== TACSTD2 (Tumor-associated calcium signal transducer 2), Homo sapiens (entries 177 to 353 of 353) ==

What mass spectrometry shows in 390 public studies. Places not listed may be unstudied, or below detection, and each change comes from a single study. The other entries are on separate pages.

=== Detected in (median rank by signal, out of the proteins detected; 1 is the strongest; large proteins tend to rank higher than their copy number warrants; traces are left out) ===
SKOV3-IP1 cells; no. 2700 of 6300 (1 study)
SCC-25 cells; no. 2000 of 3300 (1 study)
SW1990 cells; no. 2900 of 7000 (1 study)
HT-29 cells; no. 3400 of 9100 (3 studies, 2400 to 3400)
intestinal organoid monolayers (Homo sapiens with microbial community); no. 2800 of 6300 (1 study)
kidney tubulointerstitium; no. 3000 of 6800 (1 study)
NCI-H1975 cells; no. 2900 of 5500 (2 studies, 1500 to 4300)
low-grade serous ovarian cancer cells; no. 2400 of 3400 (1 study)
HCT-15 cells; no. 3100 of 5900 (2 studies)
pericytes; no. 3300 of 6500 (1 study)
skin tumor; no. 3300 of 6500 (1 study)
A431/CCKBR cells; no. 2500 of 3500 (1 study)
kidney tubules; no. 2900 of 5000 (1 study)
pericytes (Homo sapiens with Severe acute respiratory syndrome coronavirus 2); no. 3400 of 6500 (1 study)
pericytes (Homo sapiens with Human immunodeficiency virus 1 with Severe acute respiratory syndrome coronavirus 2); no. 3500 of 6500 (1 study)
transplanted colon organoids; no. 3000 of 4700 (1 study)
kidney tubular epithelial cells; no. 4200 of 9200 (1 study)
NCI-H1568 cells; no. 3800 of 7200 (1 study)
cancer cell lines; no. 3700 of 6600 (1 study)
stem cell-derived islets; no. 3100 of 4700 (1 study)
NIH:OVCAR-3 cells; no. 3200 of 4900 (1 study)
induced hepatocytes; no. 3500 of 5900 (1 study)
PC-3 cells; no. 3600 of 5900 (2 studies, 1100 to 6200)
liver endothelial cells; no. 4700 of 8400 (1 study)
endothelial colony forming cells; no. 4900 of 8300 (1 study)
LM2 cells; no. 4700 of 7400 (1 study)
NCI-H660 cells; no. 5500 of 9500 (1 study)
foreskin fibroblasts; no. 5400 of 8800 (1 study)
brain endothelial cells; no. 5300 of 8500 (1 study)
colon organoids; no. 5000 of 7500 (1 study)
Huh7 cells; no. 5700 of 9000 (2 studies, 4200 to 7100)
kidney endothelial cells; no. 5500 of 8500 (1 study)
LPS141 cells; no. 5400 of 8200 (1 study)
embryonic stem cells; no. 5700 of 8900 (1 study)
HEK293 cells; no. 6400 of 11000 (1 study)
blood outgrowth endothelial cells; no. 5700 of 8300 (1 study)

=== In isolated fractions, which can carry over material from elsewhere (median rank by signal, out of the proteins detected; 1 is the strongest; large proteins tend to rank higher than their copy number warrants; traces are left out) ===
N/TERT keratinocytes, cell surface; no. 39 of 2800 (1 study)
AGS cells, extracellular vesicles (Homo sapiens with Helicobacter pylori); no. 31 of 1600 (1 study)
HaCaT cells, cell surface; no. 26 of 1100 (1 study)
AGS cells, extracellular vesicles; no. 42 of 1400 (1 study)
BxPC-3 cells, extracellular vesicles (Homo sapiens with Rattus norvegicus); no. 46 of 960 (1 study)
skin, amyloid fibril extract; no. 67 of 1900 (1 study)
MCF10A cells, extracellular vesicles; no. 44 of 620 (3 studies, 39 to 100)
BxPC-3 cells, extracellular vesicles; no. 46 of 650 (1 study)
pancreatic cancer cell lines, cell surface; no. 110 of 3600 (1 study)
kidney organoids, cell surface; no. 37 of 350 (1 study)
DOK cells, migrasomes; no. 100 of 2300 (1 study)
16HBE14o- cells, microvesicles (Homo sapiens with Mycobacteroides abscessus); no. 150 of 4500 (1 study)
MCF7 cells, extracellular vesicles; no. 90 of 1500 (4 studies, 16 to 660)
SW480 cells, extracellular vesicles; no. 100 of 1600 (2 studies, 85 to 110)
RL95-2 cells, extracellular vesicles; no. 96 of 1400 (1 study)
16HBE14o- cells, extracellular vesicles; no. 77 of 830 (1 study)
MDA-MB-231 cells, cell surface; no. 44 of 170 (1 study)
PNT2 cells, membranes; no. 190 of 3000 (1 study)
NCI-H358 tumoroids, extracellular matrix extract; no. 180 of 2500 (1 study)
16HBE14o- cells, microvesicles; no. 250 of 3800 (1 study)
HaCaT cells, culture medium; no. 150 of 1200 (2 studies, 59 to 240)
saliva, extracellular vesicles; no. 150 of 1100 (1 study)
MDA-MB-231 cells, extracellular vesicles; no. 160 of 1200 (6 studies, 65 to 260)
pancreatic cancer cell lines, culture medium; no. 200 of 1800 (1 study)
lung, extracellular vesicles; no. 200 of 1800 (1 study)
T-47D cells, extracellular vesicles; no. 130 of 690 (1 study)
MDA-MB-231 cells, membranes; no. 400 of 4300 (1 study)
SK-OV-3 cells, extracellular vesicles; no. 260 of 1200 (1 study)
pancreatic cancer cell lines, nucleus; no. 400 of 2800 (1 study)
ascites, extracellular vesicles; no. 420 of 2900 (1 study)
MDA-MB-468 cells, culture medium; no. 380 of 2400 (1 study)
SK-BR-3 cells, membranes; no. 390 of 2500 (1 study)
bronchial epithelial cells, mucus; no. 510 of 4000 (1 study)
nasal epithelial cells, mucus; no. 510 of 4000 (1 study)
PC-3 cells, extracellular vesicles; no. 270 of 1000 (1 study)
NCI-H358 cells in decellularized lung scaffold, extracellular matrix extract (Homo sapiens with Rattus norvegicus); no. 460 of 3000 (1 study)
amniotic fluid, extracellular vesicles; no. 500 of 3400 (3 studies, 250 to 940)
keratinocytes, culture medium; no. 290 of 1200 (1 study)
BxPC-3 cells, culture medium; no. 460 of 2600 (1 study)
MCF7 cells, membrane and organelle fraction; no. 450 of 1800 (1 study)
HNSCC cell lines, culture medium; no. 620 of 3000 (1 study)
HT-29 cells, extracellular vesicles; no. 550 of 2300 (1 study)
MDA-MB-231 cells, nucleus; no. 1300 of 4600 (1 study)
SW480 cells, culture medium; no. 1400 of 5100 (1 study)
HBEC34-KT cells, culture medium; no. 1500 of 5000 (1 study)

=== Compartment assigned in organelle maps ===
plasma membrane; CFBE41o- cells

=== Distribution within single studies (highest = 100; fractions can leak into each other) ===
upper aerodigestive tract cancer cell lines 100, breast cancer cell lines 41, urinary tract cancer cells 41, esophagus cancer cell lines 40, down to autonomic ganglia cancer cell lines 4
hCMEC/D3 cells plasma membrane 100, hCMEC/D3 cells crude membranes 48, HBMEC/ciB cells plasma membrane 20, HBMEC/ciB cells crude membranes 8
HCC70 cells 100, HCC1954 cells 65, HCC1937 cells 64, SK-BR-3 cells 34, down to BT-549 cells 20
HCC1143 cells 100, T47D cells 61, BT-20 cells 52, SUM149PT cells 50, down to CAL-51 cells 19
HCC1937 cells 100, HCC1599 cells 70, HCC2157 cells 62, MDA-MB-468 cells 61, down to BT-549 cells 35
HT-29 cells 100, induced pluripotent stem cells 16, RKO cells 7
embryoid bodies 100, foreskin fibroblasts 33, embryonic stem cells 27
EBV B lymphoblastoid cells cell surface 100
MDA-MB-453 cells extracellular vesicles 100, MCF7 cells extracellular vesicles 100, ZR-75 cells extracellular vesicles 40, MDA-MB-231 cells extracellular vesicles 13
KYSE-270 cells 100, SU.86.86 cells 73
A431 cells 100, MCF7 cells 98, NCI-H1975 cells 9, LPS141 cells 5
HPAC cells 100, Panc 10.05 cells 95, SW1990 cells 54
CaOV3 cells 100, SK-OV-3 cells 8, NIH:OVCAR-3 cells 7, JHOC-5 cells 3
MDA-MB-231 cells 100, MCF10A cells 31, BT-549 cells 3
fractions of MDA-MB-231 cells: small extracellular vesicles 100, large extracellular vesicles 75, motile vesicles 47, blebbisomes 43

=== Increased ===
gefitinib (48 h) vs untreated, both with control siRNA, in human A431 epidermoid carcinoma cells: 1.5-fold (n=3)
gefitinib (48 h) vs untreated, both with BCL6 siRNA, in human A431 epidermoid carcinoma cells: 1.5-fold (n=3)
term vs second trimester gestation, in extracellular vesicles isolated from human amniotic fluid: 4.4-fold (n=6)
STM METTL3 inhibitor vs DMSO, in cultured human cells: 1.4-fold (n=4)
embryoid body differentiation vs undifferentiated stem cells, in embryoid bodies differentiated from human HS980 embryonic stem cells vs human HS980 embryonic stem cells: 3.7-fold (n=3)
Q-VD-OPh vs DMSO vehicle, in normal human epidermal keratinocytes cultured from neonatal foreskin: 2-fold (n=3)
auxin-induced UPF1 depletion (18 h) vs DMSO, in human HCT116 cells with auxin-inducible degron-tagged UPF1: 2.1-fold (n=5)
auxin-induced UPF1 depletion (24 h) vs DMSO, in human HCT116 cells with auxin-inducible degron-tagged UPF1: 2.6-fold (n=4)
PHD2 and GSTP1 double knockout vs control, in human HT29 colorectal cancer cells: 6.6-fold (n=3)
10 µM DUBTAC A1 (48 h) vs DMSO, in human Huh7 cells: 9.4-fold (n=3)
induced hepatocytes vs iPSCs, both control, in induced hepatocytes differentiated from human iPSCs in culture vs human induced pluripotent stem cells: 5.5-fold (n=5)
severe alcohol-related hepatitis vs healthy liver, in RIPA-soluble protein fraction of human liver tissue: quantified only in Alcoholic hepatitis (n=11)
squamous cell carcinoma vs adenocarcinoma, in early-stage non-small cell lung cancer tumours: 1.6-fold (n=32)
FGF2 (24 h) vs control, in human MCF-7 breast cancer cells: 1.6-fold (n=3)
STARD7 shRNA knockdown vs control shRNA, in human MCF7 breast cancer cells: 2-fold (n=3)
tamoxifen-resistant (TAMR) vs parental, both serum-starved and unstimulated, in human MCF7 breast cancer cells: 3.4-fold (n=3)
tamoxifen-resistant (TAMR) cells with 4-hydroxytamoxifen vs parental cells in normal medium, in human MCF7 breast cancer cells: 2.2-fold (n=3)
PLXNB2 siRNA knockdown vs control siRNA, both as clusters, in human MDA-MB-231 breast cancer cells: 1.5-fold (n=3)
palbociclib (7 days) vs DMSO, in serum-containing medium, in human MDA-MB-231 breast cancer cells: 5.2-fold (n=2)
palbociclib (7 days) vs DMSO, serum-free medium for the last 24 h, in human MDA-MB-231 breast cancer cells: 5.1-fold (n=3)
palbociclib (7 days) vs DMSO, in serum-free culture medium of human MDA-MB-231 breast cancer cells: 2.7-fold (n=3)
MDA-MB-231 triple-negative breast cancer cells vs non-tumorigenic MCF-10A cells, in human MDA-MB-231 breast cancer cells vs human MCF-10A breast epithelial cells: 3.3-fold (n=9)
wheldone (1 µM, 24 h) vs DMSO, in human OVCAR3 ovarian cancer cells: 2.1-fold (n=3)
pancreatoblastoma vs normal, in formalin-fixed paraffin-embedded pancreas tissue from people: 2.5-fold (n=9)
5 uM brequinar (24 h) vs DMSO, in human PaTu-8902 pancreatic cancer cells: 1.3-fold (n=3)
500 nM brequinar (7 days) vs DMSO, in human PaTu-8902 pancreatic cancer cells: 1.7-fold (n=3)
5 uM brequinar (7 days) vs DMSO, in human PaTu-8902 pancreatic cancer cells: 1.3-fold (n=3)
long-term zinc treatment vs untreated, in human PC-3 prostate cancer cells: quantified only in PC-3 zinc (n=3)
hypoxia vs normoxia, both at pH 6.4, in human SW1222 colorectal cancer cells: 6-fold (n=3)
acidic pH 6.4 vs pH 7.4, both in hypoxia, in human SW1222 colorectal cancer cells: 6-fold (n=3)
2% DMSO vs N2B27 medium without DMSO, in human naive pluripotent stem cells differentiated in 2D culture toward trophectoderm: 7.9-fold

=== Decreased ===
22Rv1 prostate cancer cells vs benign RWPE-1 cells, both in MEM, in human 22Rv1 prostate cancer cells vs human RWPE-1 benign prostate epithelial cells: 63-fold (n=3)
SARS-CoV-2 infection vs mock, in primary human brain astrocytes cultured from healthy cortical tissue: 1.6-fold (n=3)
BT-549 triple-negative breast cancer cells vs non-tumorigenic MCF-10A cells, in human BT-549 breast cancer cells vs human MCF-10A breast epithelial cells: 11-fold (n=9)
SARS-CoV-2 infection (24 h) vs mock, in human Calu-3 cells: 1.5-fold (n=3)
UVA irradiation (7 days) vs unirradiated, in primary normal human epidermal keratinocytes (NHEK) expanded in culture: 1.5-fold (n=3)
Barrett's esophagus vs normal esophagus, in esophageal biopsies from humans: 17-fold (n=5)
filaggrin shRNA knockdown vs scrambled shRNA control, in human HaCaT keratinocyte cells transduced with lentiviral shRNA: 1.6-fold (n=4)
gefitinib-resistant HCC827/GR vs parental HCC827, in human HCC827 lung adenocarcinoma cells: 12-fold (n=3)
lesional vs non-lesional skin of psoriasis patients, in laser-microdissected inner epidermis (excluding stratum corneum) of human skin biopsies: 1.8-fold (n=8)
lesional psoriasis skin vs healthy control skin, in laser-microdissected inner epidermis (excluding stratum corneum) of human skin biopsies: 1.9-fold (n=8)
passage 0 vs day 17 of differentiation, in human induced pluripotent stem cells differentiated into keratinocytes in culture: 3.6-fold (n=5)
basal-out suspension culture vs Matrigel culture, both in differentiation medium for 6 days, in human jejunal enteroids derived from adult stem cells: 4.9-fold (n=4)
apical-out suspension culture vs Matrigel culture, both in differentiation medium for 6 days, in human jejunal enteroids derived from adult stem cells: 13-fold (n=4)
idiopathic pulmonary fibrosis vs control, in lung tissue biopsies from adult patients: 2.3-fold (n=11)
large cell neuroendocrine carcinoma vs adenocarcinoma, in early-stage non-small cell lung cancer tumours: 1.6-fold (n=10)
transformed M1B26 cells vs MCF10A cells, in FACS-sorted green-labelled human M1B26 cells (transformed MCF10A derivative) vs FACS-sorted red-labelled human MCF10A breast epithelial cells: 3.3-fold (n=5)
TGF-β1 (10 days) vs untreated, in human MCF10A cells: 1.5-fold (n=2)
Mn2L2 vs untreated, in human MCF10A breast epithelial cells: 3.1-fold (n=3)
Mn2L2Pt adduct vs untreated, in human MCF10A breast epithelial cells: 3.6-fold (n=3)
Mn2L2 plus PtDAPCl2 mixture vs untreated, in human MCF10A breast epithelial cells: 4.6-fold (n=3)
Melbourne Medium vs conventional DMEM, both in 2D culture, in human MDA-MB-231 breast cancer cells: 2.6-fold (n=4)
actinomycin D (18 h) vs untreated, in human MDA-MB-231 breast cancer cells: 2-fold (n=5)
CX-5461 (18 h) vs untreated, in human MDA-MB-231 breast cancer cells: 2-fold (n=5)
BMH-21 (18 h) vs untreated, in human MDA-MB-231 breast cancer cells: 1.7-fold (n=5)
day 59 duct-like organoids vs day 13 pancreatic progenitors, in pancreatic cells differentiated in vitro from human embryonic stem cell line HUES8: 1.9-fold (n=3)
PC3 prostate cancer cells vs benign RWPE-1 cells, both in MEM, in human PC3 prostate cancer cells vs human RWPE-1 benign prostate epithelial cells: 48-fold (n=3)
KSFM vs MEM culture medium in RWPE-1 cells, in human RWPE-1 benign prostate epithelial cells: 4-fold (n=3)
CKD stage 3 vs healthy controls, in urine of adult people: 5.4-fold (n=6)

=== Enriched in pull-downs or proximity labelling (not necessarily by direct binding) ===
CAR-BirA BioID vs control construct, in streptavidin pull-downs from human 16HBE bronchial epithelial cells: quantified only in CAR-BirA (n=4)
2E7 antibody pull-down vs control IgG pull-down, both with in situ crosslinking, in antibody pull-downs from live cultured human cells: quantified only in 2E7 crosslinked (n=2)
furan-biotin BF with NBS oxidation vs DMSO only, in avidin pull-downs from cultured human epithelial cells surface-labelled on ice: quantified only in BF + NBS (n=3)
mEGFP-SEC22B pull-down vs mEGFP alone pull-down, in GFP-Trap pull-downs from lentivirally transduced human HUVECs: quantified only in SEC22B-GFP (n=3)
3D spheroids (tumor-initiating cell enriched) vs 2D culture, in human L3.6pl pancreatic cancer cells: 1.6-fold (n=2)
GFP-TSPN6 pull-down vs GFP alone, in anti-GFP pull-downs from human MCF-7 cells overexpressing GFP-tagged proteins vs anti-GFP pull-downs from human MCF-7 cells overexpressing GFP: 21-fold (n=4)
Ac4GalNAz-labelled pull-down vs vehicle (DMSO) pull-down, in streptavidin pull-downs of newly synthesized extracellular matrix proteins from human NCI-H358 lung carcinoma cells grown in decellularized rat lung scaffolds: 4.3-fold (n=3)
Ac4GalNAz-labelled pull-down vs vehicle (DMSO) pull-down, in streptavidin pull-downs of newly synthesized extracellular matrix proteins from human NCI-H358 lung carcinoma cell tumoroids: 7.1-fold (n=4)

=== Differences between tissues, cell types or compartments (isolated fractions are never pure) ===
nucleus vs cytosol, resting cells, in Homo sapiens CD4+ T cells: 3.1-fold higher (n=3)
epithelium overlying fibroblastic foci vs IPF alveoli, in laser-capture microdissected formalin-fixed lung tissue from humans: 4-fold higher (n=11)
fibroblastic foci vs IPF alveoli, in laser-capture microdissected formalin-fixed lung tissue from humans: 12-fold lower (n=12)
HBMEC/ciB vs hCMEC/D3 plasma membrane, in Homo sapiens plasma membrane: 4.8-fold lower (n=3)
plasma membrane vs crude membrane in hCMEC/D3 cells, in Homo sapiens hCMEC/D3 cells: 1.9-fold higher (n=3)
HT-29 cells vs iPSCs, in Homo sapiens: 6.4-fold higher (n=3)
MCF-7 vs HEK293 cells, in Homo sapiens: 62-fold higher (n=3)
MDA-MB-231 exosomes vs MCF7 exosomes, in Homo sapiens extracellular vesicles: 7.4-fold lower (n=4)
MoVes vs small EVs, in extracellular vesicles from human MDA-MB-231 breast cancer cells: 2.1-fold lower (n=3)
RS4;11 B-ALL cells vs EBV B lymphoblastoid cells, in Homo sapiens cell surface: quantified only in EBV B cells (n=3)
small extracellular vesicles vs cell lysate, in human SW480 colorectal cancer cells: quantified only in SW480 sEV (n=3)
large extracellular vesicles vs cell lysate, in human SW480 colorectal cancer cells: quantified only in SW480 lEV (n=3)
small membrane-bound remnants vs cell lysate, in human SW480 colorectal cancer cells: quantified only in SW480 sMB-R (n=3)